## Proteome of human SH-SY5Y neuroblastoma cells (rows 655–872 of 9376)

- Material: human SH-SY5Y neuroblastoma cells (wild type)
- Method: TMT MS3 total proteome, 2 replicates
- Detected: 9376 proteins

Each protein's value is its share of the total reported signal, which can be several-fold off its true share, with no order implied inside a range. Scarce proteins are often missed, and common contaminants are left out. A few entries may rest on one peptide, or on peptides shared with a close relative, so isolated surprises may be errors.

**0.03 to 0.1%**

- ABCF2
- ACO2
- ACTN1
- ACTR3
- AGK
- AHCTF1
- AK2
- ANP32B
- AP3B2
- APEH
- ARPC5
- ASH2L
- ATXN10
- BIRC6
- BLVRA
- BOLA2
- BZW2
- CACYBP
- CALU
- CAPRIN1
- CBS
- CBX1
- CBX3
- CHAMP1
- CHD2
- COPB1
- COPB2
- COPG2
- COPS4
- CRACD
- CS
- CYCS
- CYFIP2
- DBNL
- DDAH2
- DDX19B
- DDX41
- DHX36
- DIDO1
- DIS3L2
- DNAJC7
- EEF1B2
- EIF2S3
- EIF3E
- EIF4G2
- EIF4G3
- EIF4H
- ENO2
- FDPS
- FLII
- FLOT1
- G6PD
- GATA2
- GLUD1
- GNAO1
- GNL3
- GNPDA1
- GRPEL1
- GSS
- GSTM3
- GTF2F2
- H2AZ2
- HDAC2
- HK2
- HSD17B4
- IK
- IPO9
- ITPA
- ITPR1
- KDM1A
- LAP3
- LIMA1
- LRRC59
- MAB21L1
- MACROH2A2
- MAGOHB
- MARCKS
- MDC1
- MICAL1
- MPST
- MRPL11
- MTREX
- MXRA7
- MYO6
- MYO9B
- NACA
- NAP1L4
- NAT10
- NEDD8
- NIFK
- NPLOC4
- NUP50
- PAFAH1B1
- PFDN2
- PFDN6
- PHIP
- PIP4K2B
- PLAA
- PNPT1
- POGLUT1
- PPIH
- PPM1B
- PPP1R9B
- PRDX5
- PRKCA
- PRPF19
- PRPF4
- PRPF40A
- PRRC2A
- PSMA3
- PSMC2
- PSMD12
- PSMD14
- PSMD6
- PUF60
- PWP2
- PYGB
- RABEP1
- RANGAP1
- RBM12
- RBM39
- RDX
- RFC4
- RIF1
- RNF214
- RNF40
- RPAP3
- RPL9
- RPLP2
- RPS11
- RPS17
- RPS19
- RPS21
- RPS6
- RPS7
- RRBP1
- SAE1
- SLIRP
- SMS
- SNRPA
- SNW1
- SPEN
- SRI
- SRP54
- SSBP1
- ST13
- STAU1
- STXBP1
- SUGP2
- SYNPO
- SYNPO2
- TBCE
- TBRG4
- TCEAL5
- THOC2
- THYN1
- TRIM25
- TRRAP
- TSR1
- TUBB2A
- TUBB4B
- TXLNA
- UMPS
- UPF1
- UTP11
- UTP20
- VAPA
- VPS35
- VPS4B
- WDR1
- WDR43
- WDR82
- XPO5
- ZC3H18

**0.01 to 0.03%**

- ABAT
- ACACA
- AHSA1
- ARID1A
- CAT
- CORO7
- CUX1
- DAP3
- DKC1
- DNAJA1
- DNAJB1
- DYNC1LI1
- ECPAS
- GEMIN5
- H1-2
- KDM3B
- MAPK8IP3
- MYL6B
- NUP54
- NUTF2
- OTUB1
- PFKL
- PPIE
- PSPC1
- RAB3C
- RFC1
- RHOT2
- RNASEH2B
- RNPEP
- RPL27
- RPL32
- RPL35A
- RPL36A
- RPN1
- SGTA
- SHMT2
- SNAP91
- TARS1
- TBCD
- TUBGCP2
- UBE3A
- USP39
- WBP11
- YKT6